Arabidopsis thaliana At2g14610 Pathogenesis-related protein 1

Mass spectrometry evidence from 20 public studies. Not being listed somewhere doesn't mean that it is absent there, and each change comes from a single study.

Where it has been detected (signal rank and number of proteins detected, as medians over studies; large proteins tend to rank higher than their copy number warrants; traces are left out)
• rosette; #1100 of 3100 (2 studies, 400 to 1800)
• leaf; #1100 of 3000 (3 studies, 930 to 1200)
• whole plant; #1600 of 4600 (3 studies, 440 to 2000)
• leaf epidermis (Arabidopsis thaliana with Fusarium graminearum); #2000 of 3600 (1 study)

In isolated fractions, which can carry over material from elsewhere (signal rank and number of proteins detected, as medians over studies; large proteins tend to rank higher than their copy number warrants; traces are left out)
• leaf apoplast, apoplastic fluid (Arabidopsis thaliana with Albugo candida); #3 of 2000 (1 study)
• leaf, apoplastic fluid; #20 of 1300 (1 study)
• leaf apoplast, apoplastic fluid (Arabidopsis thaliana with Albugo laibachii); #49 of 2000 (1 study)
• rosette, apoplast; #33 of 780 (1 study)
• leaf apoplast, apoplastic fluid; #76 of 1400 (2 studies, 60 to 91)
• seedling-fungus co-culture, culture medium (Arabidopsis thaliana with Trichoderma harzianum); #110 of 560 (1 study)

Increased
• combined high light and chilling stress (72 h) vs control conditions, in Col-0 [rosette leaves of Arabidopsis thaliana Col-0 plants]: quantified only in Col-0 stress (n=3)
• ciaf1-1 mutant vs wild type Col-0 [leaves of mature rosette of Arabidopsis thaliana]: 1.8x (n=2)
• iron deficiency vs control [rosette leaves of hydroponically grown Arabidopsis thaliana Col-0 plants]: 2.5x (n=4)
• pNHP1 line vs wild type [leaves of 28-day-old Arabidopsis thaliana plants]: 15x (n=3)
• pNHP2 line vs wild type [leaves of 28-day-old Arabidopsis thaliana plants]: 17x (n=3)
• gnat7 knockout vs wild type [rosette leaves of 7-week-old Arabidopsis thaliana Col-0 plants grown in short days]: 3.6x (n=4)
• Albugo candida Nc2 infection (10 days) vs uninfected [apoplastic fluid from leaves of Arabidopsis thaliana]: 14x (n=3)
• cold acclimation vs non-acclimated [apoplastic cell wall-associated proteins extracted with CaCl2 from rosettes of Arabidopsis thaliana accession Col-0]: 15x (n=4)
• cold acclimation vs non-acclimated [apoplastic cell wall-associated proteins extracted with CaCl2 from rosettes of Arabidopsis thaliana accession N14]: 3.9x (n=4)
• snap33-1 mutant vs wild type [12-day-old Arabidopsis thaliana seedlings]: 700x (n=3)

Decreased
• cold (5 °C, 7 days) in the dark vs 20 °C at standard light, both with dexamethasone [leaves of hydroponically grown Arabidopsis thaliana Col-0 wild-type plants]: 2.3x
• cold (5 °C, 7 days) at low light vs 20 °C at standard light, both with dexamethasone [leaves of hydroponically grown Arabidopsis thaliana plants carrying dexamethasone-inducible Agrobacterium ipt (DEX:IPT)]: 2.3x
• cold (5 °C, 7 days) in the dark vs 20 °C at standard light, both with dexamethasone [leaves of hydroponically grown Arabidopsis thaliana plants carrying dexamethasone-inducible Agrobacterium ipt (DEX:IPT)]: 2.8x

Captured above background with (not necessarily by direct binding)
• K48-linked tetraubiquitin pull-down vs monoubiquitin [pull-downs from leaves of four-week-old Arabidopsis thaliana plants 24 h after spraying with 0.5 mM salicylic acid]: 2x (n=3)